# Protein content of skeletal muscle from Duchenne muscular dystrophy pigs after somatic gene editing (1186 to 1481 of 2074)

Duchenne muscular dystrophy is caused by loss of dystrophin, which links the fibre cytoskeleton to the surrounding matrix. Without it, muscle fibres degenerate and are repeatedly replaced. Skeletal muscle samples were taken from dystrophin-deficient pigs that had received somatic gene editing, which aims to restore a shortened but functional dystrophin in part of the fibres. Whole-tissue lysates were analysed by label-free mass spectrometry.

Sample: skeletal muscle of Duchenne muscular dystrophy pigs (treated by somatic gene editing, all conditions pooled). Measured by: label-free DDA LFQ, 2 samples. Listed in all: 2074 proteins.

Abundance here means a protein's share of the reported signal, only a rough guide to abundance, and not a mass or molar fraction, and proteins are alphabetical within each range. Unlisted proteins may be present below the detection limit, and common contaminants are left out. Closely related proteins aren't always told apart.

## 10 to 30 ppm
gene_or_accession,protein_name
IMPA1,Inositol monophosphatase 1
MICOS13,MICOS complex subunit MIC13
MTX2,Metaxin-2
NP_001098771.1,COP9 signalosome complex subunit 2
NP_001121929.1,pre-mRNA-processing factor 19
NP_001137167.1,"acetyl-coenzyme A synthetase, cytoplasmic"
NP_001230399.1,RNA 3-terminal phosphate cyclase
NP_001230502.1,protein FAM162A
NP_001231078.1,COP9 signalosome complex subunit 3
NP_001231278.1,"eukaryotic translation initiation factor 1A, Y-linked"
NP_001231322.1,ribosome maturation protein SBDS
SDHC,"Succinate dehydrogenase cytochrome b560 subunit, mitochondrial"
SRSF2,Serine/arginine-rich splicing factor 2
XP_003122046.1,Golgi-associated plant pathogenesis-related protein 1
XP_003128592.1,
XP_003129218.4,ATP-binding cassette sub-family E member 1 isoform X2
XP_003132151.1,"3-ketoacyl-CoA thiolase, peroxisomal isoform X1"
XP_003132357.4,succinate--CoA ligase
XP_003135104.1,NADH dehydrogenase
XP_003355972.2,rRNA 2-O-methyltransferase fibrillarin
XP_003356214.1,protein-arginine deiminase type-2 isoform X2
XP_003480386.1,40S ribosomal protein S27-like
XP_003482893.1,malignant T-cell-amplified sequence 1
XP_005656340.1,reticulocalbin-2 isoform X2
XP_005662376.1,LIM and senescent cell antigen-like-containing domain protein 1 isoform X2
XP_005673383.1,drebrin-like protein isoform X2
XP_013839642.1,26S proteasome non-ATPase regulatory subunit 14
XP_013841614.1,E3 ubiquitin-protein ligase HUWE1 isoform X11
XP_013852265.1,microsomal glutathione S-transferase 3 isoform X1
XP_020919590.1,protein cordon-bleu
XP_020923176.1,coronin-6
XP_020923424.1,delta-aminolevulinic acid dehydratase
XP_020923642.1,protein flightless-1 homolog isoform X2
XP_020924430.1,E3 ubiquitin-protein ligase RNF123 isoform X2
XP_020924841.1,26S proteasome non-ATPase regulatory subunit 6
XP_020925042.1,fibulin-2 isoform X2
XP_020925797.1,serine/threonine-protein kinase PAK 2
XP_020926442.1,"1,4-alpha-glucan-branching enzyme"
XP_020927605.1,heterogeneous nuclear ribonucleoprotein H3 isoform X2
XP_020930028.1,AP-1 complex subunit beta-1 isoform X4
XP_020930183.1,aspartyl aminopeptidase isoform X1
XP_020934835.1,bisphosphoglycerate mutase
XP_020938823.1,very-long-chain 3-oxoacyl-CoA reductase isoform X1
XP_020939477.1,dynamin-2 isoform X19
XP_020940134.1,tubulin-specific chaperone A
XP_020944390.1,triadin isoform X2
XP_020944640.1,beta-1-syntrophin
XP_020945233.1,peroxisomal biogenesis factor 19 isoform X2
XP_020945720.1,glutathione S-transferase Mu 1
XP_020946919.1,early endosome antigen 1
XP_020947723.1,dynamin-1-like protein isoform X8
XP_020948844.1,NAD-dependent protein deacetylase sirtuin-2 isoform X1
XP_020950226.1,vasodilator-stimulated phosphoprotein isoform X9
XP_020950419.1,AP-2 complex subunit alpha-1 isoform X2
XP_020950448.1,myosin-14 isoform X6
XP_020957938.1,platelet glycoprotein 4 isoform X2

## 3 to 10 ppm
gene_or_accession,protein
APOE,Apolipoprotein E
COPS6,COP9 signalosome complex subunit 6
DCPS,m7GpppX diphosphatase
F12,Coagulation factor XII
FLOT1,Flotillin-1
GALM,Galactose mutarotase
GUSB,Beta-glucuronidase
HEBP1,Heme-binding protein 1
IGF2,Insulin-like growth factor 2
IL18,Interleukin-18
LIPE,Hormone-sensitive lipase
MT-ND1,NADH-ubiquinone oxidoreductase chain 1
MT-ND4,NADH-ubiquinone oxidoreductase chain 4
MT-ND5,NADH-ubiquinone oxidoreductase chain 5
NAMPT,Nicotinamide phosphoribosyltransferase
NP_001001546.1,myelin basic protein
NP_001009581.1,Golgi resident protein GCP60
NP_001038024.1,serine/threonine-protein phosphatase PP1-alpha catalytic subunit
NP_001038025.1,serine/threonine-protein phosphatase PP1-gamma catalytic subunit
NP_001038030.1,proteasome subunit beta type-10
NP_001041534.1,hematological and neurological expressed 1 protein
NP_001070685.1,serine/arginine-rich splicing factor 6
NP_001072139.1,ubiquitin-conjugating enzyme E2 K
NP_001090990.2,membrane-associated progesterone receptor component 2
NP_001098778.1,"NAD-dependent protein deacylase sirtuin-5, mitochondrial"
NP_001107759.1,beta-sarcoglycan
NP_001116547.1,aldo-keto reductase family 1 member C4
NP_001116608.1,U6 snRNA-associated Sm-like protein LSm2
NP_001124208.1,bifunctional purine biosynthesis protein PURH
NP_001157475.1,coagulation factor IX
NP_001157981.1,cellular retinoic acid-binding protein 2
NP_001165456.1,guanine nucleotide-binding protein G(s) subunit alpha isoform g
NP_001172096.1,"signal sequence receptor, alpha"
NP_001177109.1,dynein light chain roadblock-type 1
NP_001177145.1,"diablo homolog, mitochondrial"
NP_001177156.1,NHP2-like protein 1
NP_001181908.1,glutamine--fructose-6-phosphate aminotransferase
NP_001185852.2,chloride intracellular channel protein 5
NP_001193332.1,protein-lysine 6-oxidase precursor
NP_001230432.1,adipogenesis regulatory factor
NP_001230518.1,"1-phosphatidylinositol 4,5-bisphosphate phosphodiesterase delta-1"
NP_001230549.1,cytoplasmic dynein 1 light intermediate chain 2
NP_001230732.1,nuclear migration protein nudC
NP_001230751.1,aflatoxin B1 aldehyde reductase member 2
NP_001231084.1,lysosome membrane protein 2 precursor
NP_001231145.1,sorting nexin-6
NP_001231150.1,RNA-binding protein 14
NP_001231176.1,cleavage and polyadenylation specificity factor subunit 5
NP_001231271.1,omega-amidase NIT2
NP_001231315.1,peptidyl-prolyl cis-trans isomerase D
NP_001231318.1,saccharopine dehydrogenase-like oxidoreductase
NP_001231324.1,secreted frizzled-related protein 2 precursor
NP_001231584.1,mesencephalic astrocyte-derived neurotrophic factor precursor
NP_001231652.1,eukaryotic translation initiation factor 3 subunit D
NP_001231661.1,carbonyl reductase
NP_001231793.1,mitochondrial pyruvate carrier 1
NP_001231869.1,uroporphyrinogen decarboxylase
NP_001233144.1,ubiquitin/ISG15-conjugating enzyme E2 L6
NP_001233172.1,"carnitine O-palmitoyltransferase 2, mitochondrial precursor"
NP_001302729.1,toll-interacting protein
OSTF1,Osteoclast-stimulating factor 1
PALMD,Palmdelphin
PDXK,Pyridoxal kinase
PLIN3,Perilipin-3
PRKAA2,5'-AMP-activated protein kinase catalytic subunit alpha-2
Q29550,Liver carboxylesterase
RAB14,Ras-related protein Rab-14
RABGGTA,Geranylgeranyl transferase type-2 subunit alpha
SNRPE,Small nuclear ribonucleoprotein E
STAT3,Signal transducer and activator of transcription 3
STMN1,Stathmin
THOP1,Thimet oligopeptidase
XP_001926622.4,mitochondrial 10-formyltetrahydrofolate dehydrogenase
XP_001927584.1,coatomer subunit zeta-1 isoform X2
XP_001927665.3,coagulation factor XIII A chain
XP_001927667.1,laforin isoform X1
XP_001928080.1,mitotic checkpoint protein BUB3 isoform X2
XP_001928380.1,"acetyl-CoA acetyltransferase, cytosolic"
XP_001928558.1,TIP41-like protein isoform X1
XP_001928883.1,density-regulated protein
XP_001929141.1,"ubiquinone biosynthesis monooxygenase COQ6, mitochondrial"
XP_001929181.1,carboxypeptidase B2
XP_001929601.1,heparin cofactor 2
XP_003121927.3,S-methyl-5-thioadenosine phosphorylase
XP_003123114.1,endophilin-A2 isoform X2
XP_003123385.1,phenylalanine--tRNA ligase alpha subunit isoform X2
XP_003123722.1,transmembrane emp24 domain-containing protein 9
XP_003124036.3,catenin alpha-1
XP_003124496.1,coiled-coil-helix-coiled-coil-helix domain-containing protein 2
XP_003124947.3,phosducin-like protein 3
XP_003126064.4,mitochondrial import receptor subunit TOM22 homolog
XP_003126917.1,ATP-dependent RNA helicase DDX19A
XP_003129361.1,methionine aminopeptidase 1
XP_003129362.1,eukaryotic translation initiation factor 4E isoform X2
XP_003131241.1,galactokinase
XP_003132594.1,NADH dehydrogenase
XP_003132744.2,PEST proteolytic signal-containing nuclear protein
XP_003132922.1,26S proteasome non-ATPase regulatory subunit 9
XP_003133042.1,crk-like protein
XP_003134015.1,heat shock protein beta-3
XP_003135287.1,mitochondrial import inner membrane translocase subunit Tim8 A
XP_003135349.1,ribose-phosphate pyrophosphokinase 1
XP_003356251.2,acyl-protein thioesterase 2
XP_003356696.1,fumarylacetoacetase
XP_003357009.1,immunoglobulin J chain
XP_003358692.1,latexin
XP_003358841.2,coiled-coil domain-containing protein 58
XP_003359993.1,alpha-1-syntrophin
XP_003481998.1,spermidine synthase isoform X2
XP_003483009.1,26S proteasome non-ATPase regulatory subunit 12
XP_003483187.1,glycerol-3-phosphate dehydrogenase 1-like protein
XP_003483683.2,"glutathione reductase, mitochondrial"
XP_003484218.1,probable ubiquitin carboxyl-terminal hydrolase FAF-X isoform X2
XP_005652427.1,kininogen-1 isoform X3
XP_005653704.1,folate receptor 1 isoform X3
XP_005654787.1,cdc42-interacting protein 4 isoform X1
XP_005655306.1,protein dpy-30 homolog isoform X1
XP_005655974.2,"persulfide dioxygenase ETHE1, mitochondrial"
XP_005657025.1,retinoid-inducible serine carboxypeptidase
XP_005657399.1,RNA-binding protein EWS isoform X11
XP_005657902.1,MICOS complex subunit MIC27 isoform X2
XP_005659008.1,protein arginine N-methyltransferase 5 isoform X2
XP_005659821.1,protein FAM98B
XP_005660570.2,serine/threonine-protein phosphatase 2A activator isoform X2
XP_005660807.1,peptidyl-prolyl cis-trans isomerase FKBP2 isoform X2
XP_005660840.2,heterogeneous nuclear ribonucleoprotein U-like protein 2
XP_005661108.1,eukaryotic translation initiation factor 3 subunit M
XP_005661704.1,septin-8 isoform X7
XP_005662805.1,isoamyl acetate-hydrolyzing esterase 1 homolog isoform X2
XP_005663582.1,RNA-binding protein 8A isoform X2
XP_005663867.1,thiosulfate sulfurtransferase isoform X2
XP_005664641.1,26S proteasome non-ATPase regulatory subunit 8
XP_005664751.1,ruvB-like 2 isoform X1
XP_005665941.1,tapasin
XP_005668066.2,cytochrome b5 reductase 1 isoform X1
XP_005668301.1,isopentenyl-diphosphate Delta-isomerase 1 isoform X2
XP_005668506.1,protein SGT1 homolog
XP_005673325.1,cytosolic 5-nucleotidase 3A isoform X3
XP_013836270.1,dual specificity mitogen-activated protein kinase kinase 6 isoform X1
XP_013840158.1,brain acid soluble protein 1
XP_013841261.2,transcriptional activator protein Pur-beta
XP_013844371.2,putative hydroxypyruvate isomerase isoform X2
XP_013844693.1,"tryptophan--tRNA ligase, cytoplasmic"
XP_020917931.1,eukaryotic translation initiation factor 3 subunit F
XP_020918398.1,cullin-5 isoform X2
XP_020918477.1,neural cell adhesion molecule 1 isoform X26
XP_020919257.1,thiamin pyrophosphokinase 1 isoform X9
XP_020920186.1,aminopeptidase B
XP_020920751.1,heat shock protein 105 kDa isoform X1
XP_020920814.1,lambda-crystallin homolog isoform X2
XP_020921111.1,"calcium uptake protein 2, mitochondrial isoform X1"
XP_020921548.1,tripeptidyl-peptidase 2 isoform X7
XP_020922135.1,nuclear protein localization protein 4 homolog
XP_020922175.1,galectin-3-binding protein
XP_020923132.1,proteasome-associated protein ECM29 homolog isoform X4
XP_020923822.1,26S proteasome non-ATPase regulatory subunit 5
XP_020923940.1,erythrocyte band 7 integral membrane protein
XP_020924149.1,AP-2 complex subunit mu isoform X2
XP_020924225.1,catenin beta-1 isoform X1
XP_020924292.1,transformer-2 protein homolog beta isoform X2
XP_020924979.1,protein SEC13 homolog
XP_020925087.1,cellular nucleic acid-binding protein isoform X6
XP_020925123.1,protein CDV3 homolog
XP_020926912.1,uridine 5-monophosphate synthase
XP_020926968.1,mitochondrial import receptor subunit TOM70
XP_020927169.1,"ATP-dependent 6-phosphofructokinase, liver type"
XP_020927621.1,"calcium uptake protein 1, mitochondrial isoform X8"
XP_020928772.1,uncharacterized protein LOC100623670
XP_020928802.1,paxillin isoform X7
XP_020928969.1,palladin isoform X2
XP_020930641.1,secernin-3 isoform X3
XP_020930861.1,mitogen-activated protein kinase kinase kinase MLT isoform X2
XP_020930866.1,tensin-1
XP_020931150.1,leucine-rich repeat flightless-interacting protein 1 isoform X23
XP_020931580.1,nucleolar protein 58 isoform X2
XP_020931923.1,"3-hydroxyisobutyryl-CoA hydrolase, mitochondrial isoform X2"
XP_020932312.1,disabled homolog 2 isoform X2
XP_020933497.1,homer protein homolog 1 isoform X2
XP_020933851.1,casein kinase II subunit alpha
XP_020934513.1,putative RNA-binding protein Luc7-like 2 isoform X8
XP_020934839.1,PDZ and LIM domain protein 4 isoform X1
XP_020935064.1,cold-inducible RNA-binding protein isoform X2
XP_020935758.1,diphosphoinositol polyphosphate phosphohydrolase 3-beta isoform X2
XP_020936002.1,ribosomal protein S6 kinase alpha-3 isoform X1
XP_020936417.1,emerin isoform X2
XP_020937195.1,kinesin light chain 1 isoform X4
XP_020937850.1,small nuclear ribonucleoprotein-associated protein N isoform X1
XP_020938970.1,alpha-parvin
XP_020938978.1,"eukaryotic translation initiation factor 4 gamma 2, partial"
XP_020939350.1,very-long-chain enoyl-CoA reductase isoform X2
XP_020940620.1,"leucine--tRNA ligase, cytoplasmic"
XP_020941099.1,prolyl 4-hydroxylase subunit alpha-2 isoform X2
XP_020941351.1,apolipoprotein B-100 isoform X1
XP_020941796.1,kinectin isoform X14
XP_020941824.1,myosin-11
XP_020942313.1,phosphomannomutase 2 isoform X1
XP_020942354.1,coronin-7 isoform X6
XP_020942451.1,60S ribosomal protein L3-like isoform X3
XP_020943383.1,microtubule-associated protein RP/EB family member 3 isoform X1
XP_020944110.1,monocarboxylate transporter 1 isoform X1
XP_020944686.1,eukaryotic translation initiation factor 3 subunit E
XP_020945450.1,ubiquitin-associated protein 2-like isoform X30
XP_020945568.1,extracellular matrix protein 1 isoform X5
XP_020945664.1,cold shock domain-containing protein E1 isoform X4
XP_020945699.1,methylosome protein 50 isoform X2
XP_020945963.1,"ubiquinone biosynthesis O-methyltransferase, mitochondrial isoform X2"
XP_020946001.1,"N(G),N(G)-dimethylarginine dimethylaminohydrolase 1 isoform X1"
XP_020946138.1,alanine aminotransferase 1 isoform X4
XP_020946444.1,sorting nexin-3 isoform X1
XP_020946892.1,integrin alpha-7
XP_020947063.1,sorting and assembly machinery component 50 homolog isoform X2
XP_020947226.1,transmembrane protein 263
XP_020947557.1,"elongation factor Ts, mitochondrial"
XP_020947578.1,ubiquitin carboxyl-terminal hydrolase 15 isoform X5
XP_020947616.1,methionine-R-sulfoxide reductase B3 isoform X2
XP_020947869.1,"branched-chain-amino-acid aminotransferase, cytosolic isoform X3"
XP_020949269.1,"delta(3,5)-Delta(2,4)-dienoyl-CoA isomerase, mitochondrial isoform X2"
XP_020949512.1,IST1 homolog isoform X3
XP_020949519.1,26S proteasome non-ATPase regulatory subunit 7
XP_020950075.1,heterogeneous nuclear ribonucleoprotein U-like protein 1
XP_020950368.1,U1 small nuclear ribonucleoprotein 70 kDa
XP_020950929.1,vesicle-associated membrane protein 3
XP_020951588.1,thyroid hormone receptor-associated protein 3
XP_020951918.1,dystrobrevin alpha isoform X14
XP_020951997.1,uncharacterized protein LOC100157017 isoform X3
XP_020952315.1,transcription factor BTF3 homolog 4 isoform X1
XP_020952320.1,thioredoxin domain-containing protein 12
XP_020952325.1,microtubule-associated protein 1A isoform X2
XP_020953005.1,transcription intermediary factor 1-beta isoform X3
XP_020953078.1,NEDD8-conjugating enzyme Ubc12
XP_020953698.1,DNA-(apurinic or apyrimidinic site) lyase isoform X1
XP_020954029.1,antigen peptide transporter 1 isoform X1
XP_020955030.1,protein disulfide-isomerase TMX3 isoform X2
XP_020955329.1,serpin A3-8
XP_020955357.1,echinoderm microtubule-associated protein-like 1 isoform X7
XP_020955529.1,protein ERGIC-53
XP_020955562.1,sec1 family domain-containing protein 1 isoform X4
XP_020955891.1,protein DEK
XP_020956013.1,"LETM1 and EF-hand domain-containing protein 1, mitochondrial isoform X2"
XP_020956362.1,ankyrin-2